Homo sapiens Thioredoxin domain-containing protein 12 (TXNDC12) (entries 1 to 238 of 955)

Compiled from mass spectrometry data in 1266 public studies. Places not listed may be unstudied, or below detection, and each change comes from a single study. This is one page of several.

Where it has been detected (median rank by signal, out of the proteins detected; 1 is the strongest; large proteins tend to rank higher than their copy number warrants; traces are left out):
- iPSC-derived dopaminergic neurons	rank 68 of 8800 (1 study)
- CaOV3 cells	rank 110 of 5000 (1 study)
- KURAMOCHI cells	rank 120 of 5100 (1 study)
- IGROV1 cells	rank 160 of 5200 (1 study)
- stem cell-derived islets	rank 160 of 4700 (1 study)
- OVSAHO cells	rank 170 of 5000 (1 study)
- VL-17A cells	rank 210 of 6100 (1 study)
- Flp-In 293 cells	rank 330 of 7700 (1 study)
- RMG-1 cells	rank 200 of 2500 (1 study)
- pluripotent stem cells	rank 300 of 5600 (1 study)
- hESC-derived organoids	rank 340 of 7200 (1 study)
- ES-2 cells	rank 300 of 4800 (1 study)
- lymphoma cell lines	rank 420 of 9100 (1 study)
- LP-1 cells	rank 420 of 8100 (1 study)
- HMEC-1 cells	rank 300 of 3300 (1 study)
- HEK293 Flp-In cells	rank 490 of 8400 (1 study)
- A2780 cells	rank 420 of 6100 (4 studies, 110 to 670)
- NIH:OVCAR-3 cells	rank 380 of 4900 (1 study)
- NT2 cells	rank 420 of 6100 (2 studies, 300 to 550)
- Panc 10.05 cells	rank 420 of 5500 (1 study)
- articular chondrocytes	rank 500 of 7200 (1 study)
- colon cancer cells	rank 470 of 6100 (1 study)
- OV231 cells	rank 520 of 7200 (1 study)
- NCI-H23 cells	rank 450 of 5400 (2 studies, 370 to 540)
- RCC4 cells	rank 490 of 6300 (1 study)
- HCT-15 cells	rank 480 of 5900 (2 studies, 41 to 920)
- HMy2.C1R cells	rank 550 of 7700 (1 study)
- tumor-associated macrophages	rank 440 of 4700 (2 studies, 110 to 760)
- liver endothelial cells	rank 600 of 8400 (1 study)
- naive pluripotent stem cells	rank 430 of 4300 (1 study)
- OVCAR-3 cells	rank 580 of 7300 (3 studies, 500 to 910)
- prostate cancer cells	rank 620 of 8400 (2 studies, 350 to 890)
- blood outgrowth endothelial cells	rank 630 of 8300 (1 study)
- PEO1 cells	rank 550 of 6300 (1 study)
- brain endothelial cells	rank 650 of 8500 (1 study)
- LPS141 cells	rank 580 of 6600 (1 study)
- 2-cell embryo	rank 560 of 6100 (1 study)
- Ewing sarcoma cells	rank 630 of 7300 (1 study)
- HMC3 cells	rank 680 of 8100 (2 studies, 260 to 1100)
- OV81.2 cells	rank 640 of 7200 (1 study)
- intestinal organoid monolayers (Homo sapiens with microbial community)	rank 600 of 6300 (1 study)
- telencephalic organoids	rank 580 of 5900 (1 study)
- iPSC-derived cardiomyocyte differentiation culture	rank 500 of 4400 (1 study)
- cardiac endothelial cells	rank 700 of 8400 (1 study)
- HGEK-16 gingival keratinocytes (Homo sapiens with Aggregatibacter actinomycetemcomitans)	rank 440 of 3300 (1 study)
- aortic smooth muscle cells	rank 550 of 5300 (1 study)
- THP-1 cells (Homo sapiens with Mycobacterium marinum)	rank 430 of 3100 (1 study)
- AC16 cells	rank 630 of 6500 (2 studies, 490 to 770)
- 1411H cells	rank 360 of 2100 (1 study)
- iPSC-derived midbrain progenitor cells	rank 650 of 6700 (1 study)
- kidney endothelial cells	rank 740 of 8500 (1 study)
- HGEK-16 gingival keratinocytes (Homo sapiens with Aggregatibacter aphrophilus)	rank 470 of 3300 (1 study)
- MDA-MB-415 cells	rank 520 of 4000 (1 study)
- microglia	rank 710 of 7200 (1 study)
- OPM-2 cells	rank 750 of 8100 (1 study)
- lung endothelial cells	rank 770 of 8500 (1 study)
- SET-2 cells	rank 650 of 5900 (1 study)
- BeWo b30 cells	rank 540 of 4000 (1 study)
- JHOC-5 cells	rank 710 of 6900 (2 studies, 280 to 1100)
- SaOS-2 cells	rank 630 of 5400 (2 studies, 360 to 890)
- choroid plexus organoids	rank 680 of 6300 (1 study)
- SW1463 cells	rank 800 of 8600 (1 study)
- THP-1 cells (Homo sapiens with Semliki Forest virus)	rank 600 of 4900 (1 study)
- ERα-CALUX cells	rank 600 of 4700 (1 study)
- BT40 cells	rank 600 of 4600 (1 study)
- Huh7 cells (Homo sapiens with Dengue virus)	rank 380 of 1800 (1 study)
- HD-MB03 cells	rank 590 of 4300 (2 studies, 530 to 660)
- HK-2 cells	rank 610 of 4600 (2 studies, 330 to 900)
- THP-1 macrophages	rank 570 of 4000 (10 studies, middle half 480 to 820)
- MEG-01 cells	rank 780 of 7300 (2 studies, 500 to 1100)
- HGEK-16 gingival keratinocytes (Homo sapiens with Aggregatibacter aphrophilus with Aggregatibacter actinomycetemcomitans)	rank 530 of 3300 (1 study)
- PANC-1 and stellate cell co-culture	rank 430 of 2200 (1 study)
- Panc-1 cells	rank 690 of 5600 (8 studies, middle half 430 to 850)
- SK-MEL-2 cells	rank 760 of 6600 (1 study)
- DAOY cells	rank 730 of 5900 (2 studies, 690 to 770)
- KYSE-270 cells	rank 860 of 8300 (1 study)
- HL-60 cells	rank 710 of 5500 (4 studies, 550 to 2300)
- HepG2 cells	rank 750 of 6200 (19 studies, middle half 500 to 970)
- HUVEC-CS cells	rank 740 of 5900 (1 study)
- HGEK-16 gingival keratinocytes	rank 540 of 3100 (1 study)
- RD cells	rank 850 of 7700 (2 studies, 760 to 940)
- germinal vesicle oocytes	rank 760 of 6000 (1 study)
- aortic endothelial cells	rank 770 of 6100 (2 studies, 540 to 1000)
- EBC-1 cells	rank 700 of 5000 (2 studies, 380 to 1000)
- iPSC-derived midbrain dopaminergic neurons	rank 820 of 6800 (2 studies, 800 to 840)
- gingival crevicular fluid (Homo sapiens with microbial community)	rank 500 of 2500 (1 study)
- QH cells	rank 600 of 3500 (1 study)
- pancreatic β-like cell spheroids	rank 490 of 2400 (1 study)
- lung adenocarcinoma cells	rank 850 of 7100 (2 studies, 690 to 1000)
- CD8+ CAR-T cells	rank 810 of 6400 (1 study)
- Huh7 cells (Homo sapiens with Poliovirus)	rank 430 of 1800 (1 study)
- cultured cancer cells	rank 930 of 8300 (1 study)
- neural progenitor cells	rank 780 of 5700 (5 studies, 600 to 1100)
- BEAS-2B cells	rank 740 of 5100 (2 studies, 720 to 760)
- valve interstitial cells	rank 900 of 7600 (1 study)
- colorectal adenoma	rank 750 of 5200 (2 studies, 720 to 770)
- mammary xenograft tumor (Homo sapiens with Mus musculus)	rank 940 of 8100 (1 study)
- neural stem cells	rank 960 of 8400 (2 studies, 660 to 1300)
- prostate cancer organoids	rank 890 of 7100 (1 study)
- SKOV3-IP1 cells	rank 840 of 6300 (1 study)
- SK-OV-3 cells	rank 620 of 3400 (6 studies, 250 to 1700)
- rectal cancer	rank 670 of 4000 (1 study)
- endometrial stromal cells	rank 380 of 1300 (1 study)
- leukemic stem/progenitor cells	rank 950 of 7800 (1 study)
- Calu-3 cells	rank 930 of 7400 (2 studies, 450 to 1400)
- EA.hy926 cells	rank 970 of 7900 (2 studies, 880 to 1100)
- HT-29 cells	rank 930 of 7100 (6 studies, 750 to 2000)
- HAP1 cells	rank 920 of 7000 (11 studies, middle half 700 to 1200)
- iPSC-derived myoblasts	rank 830 of 5700 (1 study)
- endothelial colony forming cells	rank 1000 of 8300 (1 study)
- HEK293 cells	rank 840 of 5700 (50 studies, middle half 600 to 1400)
- Huh7 cells	rank 940 of 7000 (12 studies, middle half 700 to 1400)
- BJ-5ta cells	rank 910 of 6400 (1 study)
- MOLM-13 cells	rank 990 of 7600 (2 studies, 850 to 1100)
- skin tumor	rank 920 of 6500 (1 study)
- WM239A cells	rank 970 of 7200 (1 study)
- SW1990 cells	rank 960 of 7000 (1 study)
- monocyte-derived macrophages	rank 720 of 3900 (10 studies, middle half 550 to 880)
- THP-1 cells	rank 810 of 4800 (17 studies, middle half 660 to 1000)
- HFF-1 cells (Homo sapiens with Human betaherpesvirus 5)	rank 830 of 5100 (1 study)
- gastric cancer cell lines	rank 1000 of 7500 (1 study)
- bone marrow mesenchymal stromal cells	rank 810 of 4800 (2 studies, 430 to 1200)
- vertebra	rank 890 of 5700 (1 study)
- NB4 cells	rank 830 of 4900 (2 studies, 750 to 900)
- THP-1 macrophages (Homo sapiens with Vaccinia virus)	rank 1000 of 7200 (1 study)
- MV4-11 cells	rank 940 of 6300 (6 studies, 530 to 1700)
- cancer-associated fibroblasts	rank 980 of 6700 (2 studies, 690 to 1300)
- cardiac fibroblasts	rank 750 of 3900 (1 study)
- iPSC-derived cardiac cells	rank 1000 of 6800 (1 study)
- A431 cells	rank 950 of 6200 (4 studies, 400 to 1200)
- colorectal cancer organoids	rank 960 of 6200 (3 studies, 890 to 1100)
- bile duct	rank 820 of 4600 (1 study)
- fibroblasts (Homo sapiens with Human betaherpesvirus 5)	rank 1000 of 6900 (1 study)
- HFFF-TERT fibroblasts (Homo sapiens with human cytomegalovirus)	rank 920 of 5800 (1 study)
- HEK293T cells (Homo sapiens with Severe acute respiratory syndrome coronavirus 2)	rank 880 of 5200 (1 study)
- bone marrow	rank 760 of 3800 (2 studies, 640 to 880)
- mobilized peripheral blood CD34+ cells	rank 1100 of 8300 (1 study)
- pelvis	rank 910 of 5400 (1 study)
- LGG275 astrocytoma cells	rank 900 of 5300 (1 study)
- SH-SY5Y cells	rank 1000 of 7100 (15 studies, middle half 730 to 1500)
- H441 cells	rank 1100 of 7700 (2 studies, 640 to 1500)
- pheochromocytoma cells	rank 740 of 3600 (1 study)
- Mono-Mac-6 cells	rank 960 of 6000 (1 study)
- A375R cells	rank 930 of 5600 (1 study)
- HUVEC	rank 970 of 6000 (7 studies, 690 to 2300)
- BJ fibroblasts	rank 630 of 2500 (1 study)
- enteroids	rank 1000 of 6300 (1 study)
- MD55A3 cells	rank 1100 of 7700 (1 study)
- coronary artery endothelial cells	rank 790 of 3900 (4 studies, 170 to 2000)
- testicular peritubular cells	rank 650 of 2600 (2 studies, 490 to 800)
- glioma stem cells	rank 1200 of 8500 (2 studies, 420 to 1900)
- pancreatic cancer cell lines	rank 760 of 3500 (1 study)
- UT-7 cells	rank 980 of 5900 (1 study)
- OMM2.3 cells	rank 740 of 3300 (1 study)
- U251 cells	rank 870 of 4500 (2 studies, 620 to 1100)
- SW480 cells	rank 1000 of 6500 (9 studies, middle half 680 to 1800)
- skin organoid epidermis	rank 1100 of 7100 (1 study)
- LX-2 cells	rank 1100 of 7300 (2 studies)
- NCH82 cells	rank 660 of 2600 (1 study)
- PL45 cells	rank 650 of 2500 (1 study)
- AML cells	rank 990 of 5800 (4 studies, 680 to 2300)
- UMRC-2 cells	rank 640 of 2400 (1 study)
- fibroblasts	rank 980 of 5700 (6 studies, 600 to 2900)
- hepatocyte-like cells	rank 740 of 3300 (1 study)
- RH36 cells	rank 850 of 4300 (1 study)
- T-ALL cells	rank 1100 of 7500 (1 study)
- KGN cells	rank 840 of 4100 (3 studies, 790 to 1200)
- SU.86.86 cells	rank 1200 of 7900 (1 study)
- iPSC-derived astrocytes	rank 1100 of 6800 (4 studies, 920 to 4300)
- HPDE cells	rank 670 of 2500 (1 study)
- diffuse intrinsic pontine glioma cells	rank 680 of 2600 (1 study)
- amnion	rank 610 of 2100 (1 study)
- low-grade serous ovarian carcinoma cell lines	rank 990 of 5500 (1 study)
- pericytes (Homo sapiens with Severe acute respiratory syndrome coronavirus 2)	rank 1100 of 6500 (1 study)
- embryonic stem cells	rank 1100 of 7100 (6 studies, 550 to 1900)
- HFFF-TERT fibroblasts (Homo sapiens with Human betaherpesvirus 5)	rank 1100 of 7000 (2 studies, 840 to 1400)
- LS174T cells	rank 930 of 4700 (2 studies, 920 to 940)
- fibroblasts (Homo sapiens with human cytomegalovirus)	rank 1100 of 6600 (1 study)
- brainstem organoids	rank 750 of 3000 (1 study)
- differentiated neural progenitor cells	rank 1000 of 5900 (1 study)
- DU145 cells	rank 1100 of 6200 (2 studies, 910 to 1200)
- LN-18 cells	rank 650 of 2300 (1 study)
- U-87 MG cells	rank 1200 of 7400 (3 studies, 500 to 1600)
- AGS cells	rank 990 of 5300 (3 studies, 960 to 1300)
- SK-N-BE(2)-C cells	rank 940 of 4700 (1 study)
- SW620 cells	rank 970 of 5000 (6 studies, 710 to 2800)
- placenta	rank 550 of 1600 (3 studies, 380 to 840)
- SK-N-SH cells	rank 790 of 3300 (1 study)
- A375 cells	rank 1000 of 5600 (16 studies, middle half 860 to 1300)
- melanoma tumor	rank 720 of 2700 (1 study)
- HFF-1 cells	rank 950 of 4700 (4 studies, 780 to 1100)
- Huh7 cells (Homo sapiens with SARS coronavirus)	rank 1100 of 6500 (1 study)
- H9 embryonic stem cells	rank 940 of 4600 (1 study)
- umbilical vein endothelial cells	rank 900 of 4100 (6 studies, 610 to 1100)
- induced pluripotent stem cells	rank 1200 of 7000 (20 studies, middle half 810 to 1400)
- 293T cells (Homo sapiens with Severe acute respiratory syndrome coronavirus 2)	rank 1200 of 7600 (1 study)
- HCC1937 cells	rank 890 of 4100 (1 study)
- ReN-derived astrocytes	rank 670 of 2300 (1 study)
- MM6 cells	rank 1100 of 5900 (1 study)
- AC16 cells (Homo sapiens with Severe acute respiratory syndrome coronavirus 2)	rank 930 of 4400 (1 study)
- synovial fibroblasts	rank 890 of 4100 (2 studies, 350 to 1400)
- BLM cells	rank 1200 of 7700 (1 study)
- ACHN cells	rank 830 of 3400 (1 study)
- SK-N-SH cells (Homo sapiens with Japanese encephalitis virus)	rank 800 of 3200 (1 study)
- cardiac organoids	rank 1000 of 5200 (2 studies, 760 to 1300)
- Ramos cells	rank 1100 of 5500 (4 studies, 980 to 1200)
- SUM159PT cells	rank 1100 of 5600 (5 studies, 730 to 1900)
- Expi293F cells	rank 830 of 3400 (1 study)
- Calu-3 cells (Homo sapiens with Severe acute respiratory syndrome coronavirus 2)	rank 1200 of 7400 (4 studies, 480 to 1800)
- dermal microvascular endothelial cells	rank 1200 of 6700 (2 studies, 780 to 1600)
- H1299 cells	rank 1200 of 7300 (3 studies, 970 to 1700)
- jejunal enteroids	rank 1200 of 6700 (1 study)
- BPH1 cells	rank 580 of 1600 (1 study)
- iPSC-derived podocytes	rank 850 of 3400 (1 study)
- Caki-1 cells	rank 850 of 3400 (1 study)
- Kasumi-1 cells	rank 980 of 4500 (3 studies, 850 to 1400)
- pericytes (Homo sapiens with Human immunodeficiency virus 1 with Severe acute respiratory syndrome coronavirus 2)	rank 1200 of 6500 (1 study)
- induced hepatocytes	rank 1100 of 5900 (1 study)
- cancer cell lines	rank 1200 of 6900 (2 studies, 900 to 1500)
- HCT116 cells	rank 1000 of 5100 (34 studies, middle half 950 to 1400)
- ML-2 cells	rank 1100 of 5800 (1 study)
- SKM-1 cells	rank 1100 of 6000 (1 study)
- HepAD38 cells	rank 980 of 4400 (1 study)
- HEL cells	rank 1100 of 5500 (1 study)
- SK-MEL-147 cells	rank 1300 of 8000 (1 study)
- double-positive cells	rank 1100 of 5800 (1 study)
- K562 cells	rank 1200 of 6100 (21 studies, middle half 600 to 2100)
- HSMM-C3 cells	rank 960 of 4100 (1 study)
- iPSC-derived microglia	rank 1000 of 4800 (4 studies, 620 to 1700)
- MDA-MB-436 cells	rank 610 of 1600 (1 study)
- MelJuSo cells	rank 1100 of 5000 (2 studies, 940 to 1200)
- HPNE cells	rank 1100 of 4900 (1 study)
- cholangiocytes	rank 1300 of 7500 (1 study)
- A431/CCKBR cells	rank 900 of 3500 (1 study)
- H1792 cells	rank 820 of 2900 (1 study)
- Hs68 cells	rank 520 of 1200 (1 study)
- Jurkat cells	rank 1200 of 6300 (16 studies, middle half 970 to 1700)
- SK-MEL-239 cells	rank 1000 of 4700 (1 study)